COX7B – Cytochrome c oxidase subunit 7B, mitochondrial in Homo sapiens

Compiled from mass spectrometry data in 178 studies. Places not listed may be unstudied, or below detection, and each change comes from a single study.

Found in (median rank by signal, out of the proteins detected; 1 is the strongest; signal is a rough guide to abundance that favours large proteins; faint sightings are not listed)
  interventricular septum: #260 of 5400 (1 study)
  soleus muscle: #220 of 3600 (1 study)
  left ventricle: #280 of 5800 (2 studies, 160 to 400)
  mobilized peripheral blood CD34+ cells: #420 of 8300 (1 study)
  leukemic stem/progenitor cells: #420 of 7800 (1 study)
  OV231 cells: #440 of 7200 (1 study)
  myocardium: #390 of 2800 (1 study)
  brainstem: #570 of 4000 (1 study)
  intestinal organoid monolayers: #860 of 6300 (1 study)
  intestinal organoid monolayers (Homo sapiens with microbial community): #890 of 6300 (1 study)
  OVCAR-3 cells: #970 of 7300 (1 study)
  olfactory bulb: #660 of 3300 (1 study)
  OV81.2 cells: #960 of 7200 (1 study)
  IMR-90 cells: #1000 of 7500 (1 study)
  pericytes: #1000 of 6500 (1 study)
  DAOY cells: #1100 of 7000 (1 study)
  H441 cells: #1100 of 5300 (2 studies, 620 to 1500)
  pericytes (Homo sapiens with Human immunodeficiency virus 1 with Severe acute respiratory syndrome coronavirus 2): #1400 of 6500 (1 study)
  kidney tubules: #1200 of 5000 (1 study)
  astrocytes (Homo sapiens with Severe acute respiratory syndrome coronavirus 2): #1300 of 5600 (1 study)
  PSN1 cells: #1600 of 8900 (1 study)
  T-REx-293 cells: #1600 of 8900 (1 study)
  liver sinusoidal endothelial cells: #1600 of 6800 (1 study)
  WM239A cells: #1600 of 7200 (1 study)
  pericytes (Homo sapiens with Severe acute respiratory syndrome coronavirus 2): #1500 of 6500 (1 study)
  PEO1 cells: #1600 of 6300 (1 study)
  rectal cancer: #1300 of 4000 (1 study)
  astrocytes: #1500 of 5600 (1 study)
  KM12 cells: #1700 of 6700 (1 study)
  astrocytes (Homo sapiens with Human immunodeficiency virus 1 with Severe acute respiratory syndrome coronavirus 2): #1500 of 5600 (1 study)
  U1 cells (Homo sapiens with Human immunodeficiency virus 1): #1800 of 6400 (1 study)
  colon: #1700 of 5600 (2 studies, 690 to 2700)
  U937 cells: #1700 of 5700 (2 studies, 1600 to 1900)
  A549 cells (Homo sapiens with Influenza A virus): #2300 of 8800 (2 studies, 540 to 4000)
  pancreatic neuroendocrine neoplasm: #2000 of 7000 (1 study)
  hippocampal graft (Homo sapiens with Mus musculus): #2200 of 7600 (1 study)
  SW480 cells: #2000 of 6500 (3 studies, 1800 to 2900)
  MEG-01 cells: #2200 of 7300 (2 studies, 1700 to 2600)
  left ventricle myocardium: #1300 of 2800 (1 study)
  EA.hy926 cells: #2300 of 7900 (2 studies)
  adrenal gland: #2000 of 6300 (1 study)
  cultured adipocytes: #2000 of 6000 (1 study)
  hepatocytes: #1900 of 5200 (2 studies, 1200 to 2600)
  kidney cortex: #2100 of 6200 (1 study)
  Huh7 cells: #2400 of 7600 (3 studies, 1100 to 2900)
  HEK293 cells: #2400 of 6800 (10 studies, middle half 2100 to 3900)
  liver: #2100 of 5200 (6 studies, 950 to 3000)
  umbilical vein endothelial cells: #2400 of 6500 (1 study)
  H460 cells: #2400 of 6500 (1 study)
  ovarian tumor: #2900 of 8900 (1 study)
  iPSC-derived astrocytes (Homo sapiens with JC polyomavirus): #2600 of 7600 (1 study)
  skin tumor: #2500 of 6500 (1 study)
  bronchial epithelial cells: #1900 of 3700 (1 study)
  EBC-1 cells: #2600 of 7100 (1 study)
  lung: #2900 of 8800 (3 studies, 2000 to 3800)
  LUHMES cells: #2100 of 4700 (2 studies, 1300 to 2900)
  iPSC-derived macrophages: #3000 of 9100 (1 study)
  SW620 cells: #2900 of 7900 (1 study)
  A549 cells: #2700 of 6700 (6 studies, 810 to 3900)
  stratum corneum: #1900 of 3500 (1 study)
  colorectal cancer organoids: #2600 of 6400 (1 study)
  heart: #2200 of 4300 (2 studies, 1700 to 2700)
  proximal tubular epithelial cells: #2700 of 6400 (1 study)
  HAP1 cells: #2800 of 6800 (4 studies, 2500 to 6000)
  Huh7 cells (Homo sapiens with Severe acute respiratory syndrome coronavirus 2): #3000 of 7600 (1 study)
  K562 cells: #3100 of 7700 (5 studies, 2500 to 5000)
  RKO cells: #3000 of 7300 (1 study)
  hepatic stellate cells: #2900 of 6400 (1 study)
  HCT116 cells: #2800 of 6000 (7 studies, 710 to 4500)
  bronchoalveolar lavage fluid: #2500 of 4600 (1 study)
  prostate cancer cells: #3400 of 8400 (2 studies, 1900 to 4900)
  UM-UC-3 cells: #2700 of 5200 (1 study)
  prefrontal cortex: #3500 of 8500 (1 study)
  SNU-C5 cells (Homo sapiens with Escherichia coli): #3600 of 9100 (1 study)
  HepG2 cells: #3300 of 7400 (4 studies, 1800 to 5700)
  skin: #2500 of 4300 (2 studies, 2300 to 2800)
  KG-1a cells: #3000 of 6000 (1 study)
  pancreatic duct-like organoids: #2400 of 3900 (1 study)
  A-498 cells: #3300 of 7400 (1 study)
  trophectoderm-like cells: #3600 of 8600 (1 study)
  SD-1 cells: #2900 of 5700 (1 study)
  293T cells: #3400 of 7600 (1 study)
  HL-60 cells: #3000 of 5700 (1 study)
  KG-1 cells: #3200 of 6000 (1 study)
  SNU-C5 cells: #3600 of 8000 (1 study)
  peripheral blood mononuclear cells: #3200 of 6100 (2 studies, 3000 to 3400)
  293T cells (Homo sapiens with Severe acute respiratory syndrome coronavirus 2): #3600 of 7600 (1 study)
  MM6 cells: #3200 of 5900 (1 study)
  HEL92.1.7 cells: #3200 of 5800 (1 study)
  Calu-3 cells: #3600 of 7400 (1 study)
  esophagus: #3300 of 6000 (1 study)
  stem cell-derived cerebral organoids: #3100 of 5600 (1 study)
  cholangiocytes: #3700 of 7500 (1 study)
  ME-1 cells: #3300 of 5800 (1 study)
  LS174T cells: #3300 of 6000 (1 study)
  SH-SY5Y cells: #4000 of 8200 (4 studies, 3600 to 5300)
  Kasumi-1 cells: #3400 of 5900 (1 study)
  N/TERT-1 keratinocytes: #3600 of 6900 (1 study)
  Merkel cell carcinoma xenograft tumor (Homo sapiens with Mus musculus): #4600 of 11000 (1 study)
  valve interstitial cells: #3900 of 7600 (1 study)
  pancreatic stellate cells: #2900 of 4200 (1 study)
  Caco-2 cells: #3900 of 7400 (1 study)
  right atrium: #3300 of 5200 (1 study)
  MCF7 cells: #4000 of 7800 (5 studies, 2700 to 5900)
  NB4 cells: #3500 of 6000 (1 study)
  A375 cells: #3600 of 6000 (2 studies, 3200 to 3900)
  lung adenocarcinoma cells: #3900 of 7100 (2 studies, 2400 to 5400)
  CD8+ CAR-T cells: #3800 of 6400 (1 study)
  Caco-2 cells (Homo sapiens with Severe acute respiratory syndrome coronavirus 2): #3800 of 6300 (2 studies, 3500 to 4000)
  OCI-AML2 cells: #3700 of 6100 (1 study)
  SK-N-SH cells (Homo sapiens with Severe acute respiratory syndrome coronavirus 2): #3200 of 4600 (1 study)
  UT-7 cells: #3600 of 5900 (1 study)
  SKM-1 cells: #3700 of 6000 (1 study)
  pancreatic cancer cells: #3800 of 6300 (1 study)
  A549-hACE2 cells: #4000 of 6700 (1 study)
  Calu-3 cells (Homo sapiens with Severe acute respiratory syndrome coronavirus 2): #4200 of 7400 (1 study)
  bone marrow plasma cells: #3800 of 5900 (1 study)
  lymphoma cell lines: #4900 of 9100 (1 study)
  A549-hACE2 cells (Homo sapiens with Severe acute respiratory syndrome coronavirus 2): #4200 of 6700 (1 study)
  kidney tubular epithelial cells: #5000 of 9200 (1 study)
  MDA-MB-231 cells: #5100 of 9500 (2 studies, 3800 to 6400)
  metastatic pancreatic ductal adenocarcinoma tumor: #4500 of 7000 (1 study)
  ARPE-19 cells: #4900 of 8300 (1 study)
  GSC456 glioblastoma stem cells: #4500 of 7000 (1 study)
  MelJuSo cells: #4400 of 6700 (1 study)
  retinal pigment epithelium: #4600 of 7100 (1 study)
  LS180 cells: #5700 of 11000 (1 study)
  NALM-6 cells: #5000 of 8100 (1 study)
  colorectal tumor: #5800 of 10000 (1 study)
  HEK293T cells: #5400 of 8600 (3 studies, 1800 to 5700)
  SK-MEL-28 cells: #6100 of 11000 (1 study)
  embryonic stem cells: #5700 of 9300 (2 studies, 5400 to 6000)
  OCI-Ly1 cells: #5500 of 7900 (1 study)
  BT-20 cells: #5600 of 8100 (1 study)
  MDA-MB-468 cells: #6600 of 11000 (1 study)
  embryoid bodies: #6100 of 9000 (1 study)

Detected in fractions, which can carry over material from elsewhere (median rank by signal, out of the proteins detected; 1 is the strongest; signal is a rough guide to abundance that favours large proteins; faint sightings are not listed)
  induced pluripotent stem cells, mitochondria-enriched membranes: #42 of 3300 (1 study)
  brain white matter, myelin: #240 of 4600 (1 study)
  HEK293T cells, gel filtration complex fractions: #340 of 1500 (1 study)
  K562 cells, lysosomes: #700 of 3700 (1 study)
  IMR-90 cells, soluble fraction: #1700 of 7100 (1 study)
  IMR-90 cells, insoluble fraction: #2000 of 7300 (1 study)

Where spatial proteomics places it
  mitochondrion: NCI-H1568 cells, NCI-H1975 cells, NCI-H2009 cells, NCI-H727 cells, MRC-5 cells, liver, SGBS adipocytes, iNeurons, iPSC-CMs

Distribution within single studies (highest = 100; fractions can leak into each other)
  biliary tract cancer cell lines 100, endometrium cancer cell lines 70, prostate cancer cell lines 64, pancreas cancer cell lines 63, down to autonomic ganglia cancer cell lines 30
  HL-60 cells 100, MM1 cells 82, SD-1 cells 50, KG-1a cells 48, down to RS4;11 cells 16
  HEK293T cells 100, CAL-33 cells 81, Jurkat cells 75, SK-N-AS cells 28

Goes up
  human 22Rv1 prostate cancer cells; PeS-9 (4 µM, 4 h) vs DMSO vehicle: quantified only in PeS-9 4 h (n=3)
  human A549 cells; influenza A virus infection (18 h) vs mock: 1.6× (n=3)
  human ASC/TERT1 adipose-derived mesenchymal stem cells carrying an empty vector; osteogenic induction for 14 days vs growth medium (day 0), mock control cells: 5.2× (n=3)
  human ASC/TERT1 adipose-derived mesenchymal stem cells carrying a control shRNA vector; osteogenic induction for 14 days vs growth medium (day 0), control shRNA cells: 3.1× (n=3)
  adipocytes differentiated in culture from stromal vascular fraction cells of human subcutaneous adipose tissue; rosiglitazone vs solvent control: 6.9× (n=7)
  human GSC456 glioblastoma stem cells; YRDC knockdown vs control knockdown, both in high threonine medium: 1.7× (n=4)
  NP-40-insoluble fraction of human IMR90 lung fibroblasts; replicative senescent vs proliferative: 2.7× (n=4)
  human IMR90 lung fibroblasts; replicative senescent vs proliferative cells: 1.6× (n=4)
  human MCF7 breast cancer cells; tamoxifen-resistant (TAMR) cells with 4-hydroxytamoxifen vs parental cells in normal medium: 1.5× (n=3)
  human MEG-01 megakaryoblastic cells; wild-type FLI1 overexpression vs empty vector: 2× (n=4)
  human MV4-11 leukemia cells; PROTAC 5a1 plus PROTAC 43 (100 nM each, 5 h) vs DMSO: 1.7× (n=4)
  vastus lateralis skeletal muscle of adult men; long-term endurance training vs untrained, in men: 1.6× (n=9)
  vastus lateralis skeletal muscle of adult women; long-term endurance training vs untrained, in women: 1.6× (n=8)
  full-thickness skin biopsies from leg wounds of healthy older adults; 2 days after wounding vs 1 day after wounding: 1.5× (n=14)

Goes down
  human A549 lung adenocarcinoma cells pre-treated with interferon alpha; RTCB knockout vs non-targeting control, both pre-treated with interferon alpha: 1.7× (n=4)
  primary B cells isolated from human peripheral blood and cultured; EBV infection (4 days) vs uninfected: 1.5× (n=3)
  primary B cells isolated from human peripheral blood and cultured; EBV infection (7 days) vs uninfected: 1.4× (n=3)
  primary B cells isolated from human peripheral blood and cultured; EBV infection (14 days) vs uninfected: 1.4× (n=3)
  human Calu-3 cells; SARS-CoV-2 infection (24 h) vs mock: 1.4× (n=3)
  primary human CD4 T cells; 100 U interferon-beta vs vehicle at time point 6: 1.9× (n=4)
  human HCT116 cells; indisulam (24 h) vs DMSO: 2× (n=6)
  AIFM1 complex size-exclusion fractions (100-200 kDa) of lysates from human HEK293T cells; AIFM1 knockout vs wild type: quantified only in Wild type (n=4)
  human HepG2 cells; PRMT6 knockout vs none, both in JMJD5 knockout cells: 1.5× (n=3)
  proliferative early-passage human IMR90 lung fibroblasts; serum starvation (0.01% FBS, 1 day) vs complete medium: 2× (n=3)
  human induced pluripotent stem cells 201B7 vs human dermal fibroblasts HDF1388 in culture; iPSC 201B7 vs parental dermal fibroblasts: 2× (n=3)
  lysosomes isolated by Lyso-IP from human K562 CRISPRi cells (total lysosomal extract); MYLIP knockdown vs non-targeting control: 1.5× (n=3)
  human high-grade serous ovarian cancer cells; BCL2 inhibitor (72 h) vs DMSO: 1.9× (n=3)
  human PC3 prostate cancer cells vs human RWPE-1 benign prostate epithelial cells; PC3 prostate cancer cells vs benign RWPE-1 cells, both in MEM: 1.5× (n=3)
  human ReNcell neural stem cells differentiated into neurons; day 18 vs day 0 of neuronal induction, 3D culture: 1.4× (n=2)
  human U1 promonocytic cells latently infected with HIV-1; DON vs untreated: 1.4× (n=3)
  human U1 promonocytic cells latently infected with HIV-1; DON plus prostratin vs untreated: 1.6× (n=3)
  human U937 promonocytic cells; DON vs untreated: 1.4× (n=3)
  human U937 promonocytic cells; DON plus prostratin vs untreated: 1.5× (n=3)

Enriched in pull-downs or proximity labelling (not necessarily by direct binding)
  anti-FLAG pull-downs from human HEK293 cells; COX4-FLAG pull-down vs untagged control: quantified only in COX4-FLAG WT (n=3)

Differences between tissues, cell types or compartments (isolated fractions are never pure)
  Homo sapiens CD4+ T cells; membrane/organelle fraction vs cytosol, resting cells: 8.9× higher (n=3)